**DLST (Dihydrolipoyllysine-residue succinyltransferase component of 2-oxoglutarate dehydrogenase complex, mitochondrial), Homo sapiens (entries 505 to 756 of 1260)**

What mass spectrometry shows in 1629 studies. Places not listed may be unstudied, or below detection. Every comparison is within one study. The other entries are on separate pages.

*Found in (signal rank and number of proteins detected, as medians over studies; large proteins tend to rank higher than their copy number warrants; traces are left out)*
- BPH1 cells	rank 430 of 1600 (1 study)
- WM-266-4 cells	rank 540 of 2500 (1 study)
- SD-1 cells	rank 820 of 5700 (1 study)
- ileal surface epithelium	rank 360 of 1100 (1 study)
- induced regulatory T cells	rank 650 of 3500 (1 study)
- B cells	rank 590 of 2900 (3 studies, 280 to 630)
- double-positive cells	rank 840 of 5800 (1 study)
- SET-2 cells	rank 850 of 5900 (1 study)
- bronchoalveolar lavage fluid	rank 620 of 3200 (2 studies, 310 to 940)
- alveoli	rank 420 of 1400 (1 study)
- sonicate fluid	rank 580 of 2700 (1 study)
- adrenal medulla	rank 550 of 2400 (1 study)
- OV231 cells	rank 950 of 7200 (1 study)
- skin	rank 480 of 1900 (14 studies, middle half 340 to 630)
- BJ-5ta cells	rank 900 of 6400 (1 study)
- skin dermal-epidermal junction	rank 340 of 920 (1 study)
- myotubes	rank 560 of 2500 (3 studies, 540 to 960)
- KBM-7 cells	rank 970 of 7500 (1 study)
- NBL-S cells	rank 700 of 3900 (1 study)
- iPSC-derived retinal pigment epithelium	rank 980 of 7600 (1 study)
- induced pluripotent stem cells	rank 920 of 6700 (19 studies, middle half 580 to 1200)
- MOLT-4 cells	rank 840 of 5600 (2 studies, 730 to 950)
- Kasumi-1 cells	rank 800 of 5000 (2 studies, 640 to 960)
- PC-3 and PC-3M cells	rank 580 of 2600 (1 study)
- MDA-MB-231 cells	rank 760 of 4500 (37 studies, middle half 640 to 960)
- HCA2 fibroblasts	rank 500 of 2000 (1 study)
- fibroblastic foci	rank 510 of 2000 (2 studies, 490 to 530)
- Caco-2 cells	rank 800 of 4900 (6 studies, 340 to 1700)
- HFF-1 cells	rank 780 of 4700 (4 studies, 480 to 990)
- colorectal cancer organoids	rank 780 of 4600 (4 studies, 160 to 1100)
- 293T cells	rank 840 of 5400 (2 studies, 790 to 890)
- LP-1 cells	rank 1000 of 8100 (1 study)
- GSC456 glioblastoma stem cells	rank 960 of 7000 (1 study)
- H4 neuroglioma cells	rank 680 of 3500 (1 study)
- tumor pericytes	rank 860 of 5600 (1 study)
- HEK293A cells	rank 760 of 4400 (1 study)
- HEK293T cells (Homo sapiens with Human immunodeficiency virus 2)	rank 330 of 810 (1 study)
- NUGC-4 cells	rank 560 of 2300 (1 study)
- A549-ACE2 cells (Homo sapiens with Severe acute respiratory syndrome coronavirus 2)	rank 870 of 5700 (3 studies, 730 to 1100)
- endothelial cells	rank 600 of 2700 (2 studies, 98 to 1100)
- SK-N-BE(2) cells (Homo sapiens with Human alphaherpesvirus 3)	rank 860 of 5600 (1 study)
- CHME3 cells	rank 710 of 3800 (1 study)
- T2 cells	rank 790 of 4700 (1 study)
- LS174T cells	rank 800 of 4700 (2 studies, 780 to 810)
- pelvis bone marrow	rank 860 of 5500 (1 study)
- vertebra bone marrow	rank 860 of 5400 (1 study)
- neural progenitor cells	rank 730 of 4000 (6 studies, 420 to 1200)
- SNU-C5 cells (Homo sapiens with Escherichia coli)	rank 1100 of 9100 (1 study)
- white matter	rank 520 of 2000 (6 studies, 350 to 830)
- HMEC-1 cells	rank 680 of 3300 (1 study)
- bronchial epithelial cells	rank 710 of 3700 (3 studies, 420 to 1100)
- KCNR cells	rank 1100 of 8700 (1 study)
- HCT-15 cells	rank 900 of 5900 (2 studies, 350 to 1500)
- articular chondrocytes	rank 1000 of 7200 (1 study)
- U2OS cells	rank 810 of 4800 (20 studies, middle half 680 to 1100)
- internal thoracic artery endothelial cells	rank 640 of 3000 (1 study)
- terminal ileum	rank 460 of 1500 (1 study)
- synovial membrane	rank 980 of 7000 (1 study)
- KG-1 cells	rank 910 of 6000 (1 study)
- HFFF-TERT fibroblasts (Homo sapiens with Vaccinia virus)	rank 980 of 6900 (2 studies, 740 to 1200)
- MV4-11 cells	rank 940 of 6300 (6 studies, 670 to 1300)
- head and neck squamous cell carcinoma tumor	rank 1100 of 9200 (1 study)
- skeletal muscle organoids	rank 360 of 920 (1 study)
- H1975 cells	rank 650 of 3000 (1 study)
- monocyte-derived mature dendritic cells	rank 740 of 3900 (1 study)
- Ishikawa cells	rank 870 of 5400 (2 studies, 730 to 1000)
- EGI-1 cells	rank 900 of 5800 (1 study)
- PNT1A cells	rank 860 of 5300 (1 study)
- Capan-2 cells	rank 580 of 2400 (3 studies, 340 to 680)
- MOLM-13 cells	rank 830 of 4800 (4 studies, 380 to 980)
- IMR-90 cells	rank 1000 of 7500 (1 study)
- HFFF-TERT fibroblasts	rank 990 of 6900 (2 studies, 690 to 1300)
- urothelial tumoroids	rank 740 of 3800 (1 study)
- U1 cells (Homo sapiens with Human immunodeficiency virus 1)	rank 960 of 6400 (1 study)
- mature monocyte-derived dendritic cells	rank 740 of 3800 (1 study)
- esophageal epithelium	rank 600 of 2500 (1 study)
- hematopoietic stem cells	rank 700 of 3500 (1 study)
- brain capillary	rank 240 of 390 (1 study)
- umbilical vein endothelial cells	rank 770 of 4100 (6 studies, 620 to 900)
- mature scar	rank 450 of 1400 (1 study)
- alveolar type 2 epithelial cells	rank 610 of 2600 (1 study)
- A1847 cells	rank 800 of 4400 (1 study)
- neuroepithelial stem cells	rank 690 of 3200 (1 study)
- HGEK-16 gingival keratinocytes	rank 670 of 3100 (1 study)
- mitral valve	rank 520 of 1900 (2 studies, 500 to 550)
- MM6 cells	rank 930 of 5900 (1 study)
- SUM159PT cells	rank 900 of 5600 (6 studies, 420 to 2300)
- BT-549 cells	rank 930 of 5900 (4 studies, 650 to 1100)
- mature monocyte-derived dendritic cells (Homo sapiens with human herpesvirus 1)	rank 750 of 3800 (1 study)
- GP2d cells	rank 960 of 6200 (1 study)
- A549 cells (Homo sapiens with Simian adenovirus Y25 with Severe acute respiratory syndrome coronavirus 2)	rank 970 of 6400 (1 study)
- SNU-C5 cells	rank 1100 of 8000 (1 study)
- ARPE-19 cells	rank 990 of 6600 (2 studies, 600 to 1400)
- H1688 cells	rank 570 of 2200 (1 study)
- Burkitt lymphoma tumor	rank 850 of 4900 (1 study)
- neuroblastoma cells	rank 640 of 2700 (2 studies, 430 to 840)
- Mono-Mac-6 cells	rank 950 of 6000 (1 study)
- A375R cells	rank 920 of 5600 (1 study)
- differentiated SH-SY5Y cells	rank 450 of 1300 (1 study)
- monocyte-derived mature dendritic cells (Homo sapiens with Human alphaherpesvirus 1)	rank 770 of 3900 (1 study)
- HCT116 cells	rank 880 of 5100 (34 studies, middle half 740 to 1100)
- iPSC-derived neural cells	rank 1100 of 8300 (1 study)
- monocyte-derived mature dendritic cells (Homo sapiens with Human alphaherpesvirus 2)	rank 770 of 3900 (1 study)
- HaCaT cells	rank 590 of 2300 (10 studies, middle half 440 to 630)
- MUTZ-3 cells	rank 800 of 4200 (1 study)
- BT-20 cells	rank 960 of 6000 (2 studies, 780 to 1100)
- endometrium	rank 780 of 4000 (1 study)
- Panc-1 cells	rank 930 of 5600 (8 studies, middle half 610 to 990)
- peripheral blood leukocytes	rank 790 of 4100 (1 study)
- A549-ACE2 cells	rank 940 of 5700 (3 studies, 660 to 1100)
- UM-UC-3 cells	rank 800 of 4100 (2 studies, 780 to 820)
- prostate tumor xenograft	rank 480 of 1500 (1 study)
- T24 cells	rank 820 of 4400 (4 studies, 520 to 1400)
- MDA-MB-415 cells	rank 790 of 4000 (1 study)
- mesenchymal stem cells	rank 870 of 4800 (4 studies, 230 to 1300)
- SW480 and SW620 cells	rank 760 of 3700 (1 study)
- glioblastoma tumor	rank 700 of 3100 (1 study)
- TEX cells	rank 1000 of 6800 (1 study)
- kidney organoids	rank 780 of 3800 (2 studies, 740 to 820)
- HEK293T cells (Homo sapiens with Severe acute respiratory syndrome coronavirus 2)	rank 910 of 5200 (1 study)
- triple-negative breast cancer cells	rank 600 of 2300 (1 study)
- pancreatic duct-like organoids	rank 910 of 5200 (2 studies, 710 to 1100)
- Huh7 xenograft tumor (Homo sapiens with Mus musculus)	rank 840 of 4400 (1 study)
- UMRC-2 cells	rank 620 of 2400 (1 study)
- H292 cells	rank 520 of 1700 (1 study)
- DLD-1 cells	rank 780 of 3800 (9 studies, middle half 670 to 850)
- NT2 cells	rank 990 of 6100 (2 studies, 960 to 1000)
- HEK293T cells	rank 920 of 5200 (47 studies, middle half 730 to 1200)
- cerebellar white matter	rank 380 of 890 (1 study)
- pancreatic ductal adenocarcinoma cells	rank 480 of 1400 (1 study)
- intervertebral disc (Homo sapiens with Mycobacterium tuberculosis)	rank 480 of 1400 (1 study)
- cancer cell lines	rank 1100 of 6900 (2 studies, 590 to 1500)
- olfactory bulb	rank 710 of 3000 (2 studies, 560 to 850)
- RT-112 cells	rank 650 of 2600 (1 study)
- mature monocyte-derived dendritic cells (Homo sapiens with human herpesvirus 2)	rank 800 of 3800 (1 study)
- RC-K8 cells	rank 1100 of 7800 (1 study)
- breast	rank 620 of 2300 (6 studies, 180 to 740)
- THP-1 cells (Homo sapiens with Mycobacterium marinum)	rank 720 of 3100 (1 study)
- CD34+ bone marrow cells	rank 830 of 4100 (1 study)
- 1321N1 cells	rank 1300 of 11000 (1 study)
- HEK293 Flp-In cells	rank 1200 of 8400 (1 study)
- N/TERT keratinocytes	rank 890 of 4700 (1 study)
- RPTEC/TERT1 cells	rank 750 of 3300 (2 studies, 700 to 800)
- UPMD2 cells	rank 730 of 3200 (1 study)
- IGROV1 cells	rank 940 of 5200 (1 study)
- HFFF2 cells (Homo sapiens with Human betaherpesvirus 5)	rank 1100 of 6800 (1 study)
- PL45 cells	rank 650 of 2500 (1 study)
- lung airway cells	rank 500 of 1500 (1 study)
- thrombus	rank 550 of 1800 (2 studies, 520 to 580)
- LN-18 cells	rank 620 of 2300 (1 study)
- HT-29 cells	rank 1100 of 7100 (6 studies, 760 to 2500)
- SK-OV-3 cells	rank 820 of 3900 (5 studies, 560 to 920)
- pancreas	rank 670 of 2600 (7 studies, 37 to 910)
- proximal colon	rank 520 of 1600 (1 study)
- SiHa cells (Homo sapiens with Human papillomavirus type 16)	rank 830 of 3900 (1 study)
- lymph node	rank 600 of 2000 (1 study)
- iPS cells	rank 770 of 3400 (5 studies, 350 to 1100)
- SNU-387 cells	rank 1100 of 6300 (2 studies, 640 to 1500)
- SK-HEP-1 cells	rank 810 of 3600 (1 study)
- HEK293 cells	rank 1000 of 5700 (50 studies, middle half 760 to 1200)
- endometrial organoids	rank 440 of 1100 (1 study)
- endometrial stromal cells	rank 480 of 1300 (1 study)
- platelets	rank 780 of 3300 (6 studies, 490 to 830)
- JSQ-3 cells	rank 770 of 3300 (1 study)
- cytotrophoblast progenitor cells	rank 730 of 2900 (1 study)
- A549 cells (Homo sapiens with Severe acute respiratory syndrome coronavirus 2)	rank 870 of 4100 (4 studies, 670 to 1100)
- Mast97 cells	rank 1300 of 8700 (1 study)
- bronchial epithelial cells (Homo sapiens with Severe acute respiratory syndrome coronavirus 2)	rank 1000 of 5400 (1 study)
- cultured breast cell line	rank 1100 of 6900 (1 study)
- MDA-MB-436 cells	rank 550 of 1600 (1 study)
- LX-2 cells	rank 1200 of 7300 (2 studies, 600 to 1700)
- HUVEC-CS cells	rank 1100 of 5900 (1 study)
- 3D bone model	rank 800 of 3300 (1 study)
- RPMI-8226 cells	rank 970 of 4900 (3 studies, 550 to 1100)
- distal colon	rank 550 of 1600 (1 study)
- pluripotent stem cell-derived neurons	rank 890 of 4100 (1 study)
- bronchial epithelial cells (Homo sapiens with Severe acute respiratory syndrome-related coronavirus)	rank 1000 of 5400 (1 study)
- NCI-H929 cells	rank 1300 of 8500 (1 study)
- SUP-T1 cells	rank 730 of 2700 (2 studies, 650 to 810)
- THP-1 macrophages	rank 800 of 3200 (11 studies, middle half 500 to 850)
- OMM2.5 cells	rank 820 of 3400 (1 study)
- pancreatic tumor stroma	rank 620 of 1900 (1 study)
- HEL92.1.7 cells	rank 1100 of 5800 (1 study)
- iPSC-derived astrocytes (Homo sapiens with JC polyomavirus)	rank 1200 of 7600 (1 study)
- articular cartilage	rank 880 of 3800 (2 studies, 400 to 1400)
- bone marrow reticulocytes	rank 600 of 1700 (1 study)
- iris	rank 750 of 2800 (1 study)
- carotid atherosclerotic plaque	rank 790 of 3000 (2 studies, 690 to 890)
- MAST109 cells	rank 1300 of 8700 (1 study)
- HL-60 cells	rank 970 of 4600 (6 studies, 640 to 2300)
- LNCaP-abl cells	rank 620 of 1900 (1 study)
- OCI-AML3 cells	rank 950 of 4300 (3 studies, 810 to 2800)
- monocytes	rank 780 of 2900 (4 studies, 360 to 1100)
- tonsil	rank 860 of 3600 (2 studies, 480 to 1200)
- HFFF2 cells	rank 1200 of 6700 (1 study)
- LN-229 cells	rank 770 of 2900 (1 study)
- ovarian clear cell carcinoma cells	rank 1100 of 6100 (1 study)
- C-28/I2 cells	rank 890 of 3800 (1 study)
- KARPAS-45 cells	rank 840 of 3400 (1 study)
- skull bone marrow	rank 960 of 4300 (1 study)
- epithelial cells	rank 770 of 2900 (1 study)
- maternal-fetal contact region	rank 500 of 1200 (1 study)
- subplate	rank 420 of 830 (1 study)
- OVSAHO cells	rank 1000 of 5000 (1 study)
- 2102Ep cells	rank 820 of 3200 (1 study)
- SIG-M5 cells	rank 1100 of 5800 (1 study)
- blood serum	rank 530 of 1300 (1 study)
- intracellular in epithelial cells (Pseudomonas aeruginosa with Homo sapiens)	rank 950 of 4200 (1 study)
- Hs 766T cells	rank 720 of 2400 (2 studies, 630 to 810)
- embryo	rank 510 of 1200 (1 study)
- fibroblasts (Homo sapiens with Murine respirovirus)	rank 1300 of 7300 (1 study)
- anterior lens capsule	rank 1100 of 5500 (1 study)
- Caco-2 cells (Homo sapiens with Severe acute respiratory syndrome coronavirus 2)	rank 1100 of 5100 (4 studies, 340 to 1300)
- intermediate monocytes	rank 950 of 4100 (1 study)
- temporal lobe	rank 910 of 3800 (1 study)
- EOL-1 cells	rank 1100 of 5900 (1 study)
- K562 cells	rank 1100 of 5900 (24 studies, middle half 900 to 1600)
- SK-N-BE(2)-C cells	rank 1000 of 4700 (1 study)
- vagina (microbial community with Homo sapiens)	rank 340 of 520 (1 study)
- striatum	rank 430 of 840 (1 study)
- Ramos cells	rank 1000 of 4500 (5 studies, 620 to 2500)
- medial ganglionic eminence	rank 410 of 760 (1 study)
- uterosacral ligament	rank 440 of 870 (1 study)
- uterine fluid	rank 740 of 2400 (1 study)
- oral squamous cell carcinoma	rank 1000 of 4600 (1 study)
- JJN-3 cells	rank 1400 of 8400 (1 study)
- LOUCY cells	rank 910 of 3600 (1 study)
- MRC-5 cells (Homo sapiens with Simian adenovirus Y25 with Severe acute respiratory syndrome coronavirus 2)	rank 1200 of 5900 (1 study)
- hepatic progenitor cells	rank 880 of 3400 (1 study)
- stratum corneum	rank 900 of 3500 (1 study)
- thyroid	rank 670 of 1900 (3 studies, 240 to 720)
- carotid artery	rank 710 of 2200 (1 study)
- NLF cells	rank 920 of 3600 (1 study)
- HPAC cells	rank 750 of 2400 (3 studies, 570 to 1100)
- pleura	rank 1100 of 5500 (1 study)
- iPSC-derived neuronal cells	rank 1300 of 7600 (1 study)
- NB4 cells	rank 1100 of 4900 (2 studies, 1000 to 1100)
- Patu-T cells	rank 810 of 2800 (1 study)
- glioblastoma stem cells	rank 840 of 2900 (2 studies, 410 to 1300)
- IMR-32 cells	rank 870 of 3200 (1 study)
- SeAx cells	rank 910 of 3500 (1 study)
- activated CD4+ T cells	rank 910 of 3400 (1 study)
- aortic valve	rank 960 of 3800 (1 study)
- ACHN cells	rank 910 of 3400 (1 study)
- thymus	rank 870 of 3100 (1 study)
- myoblasts (Homo sapiens with Zika virus)	rank 900 of 3300 (1 study)
- RPE1 cells	rank 870 of 3000 (5 studies, 620 to 1800)
- liver microtissues	rank 570 of 1300 (1 study)
- blood	rank 920 of 3400 (1 study)
- ES-2 cells	rank 1100 of 4800 (1 study)
- OCI-AML5 cells	rank 1200 of 5900 (1 study)
- adipose-derived stem cells	rank 880 of 3100 (1 study)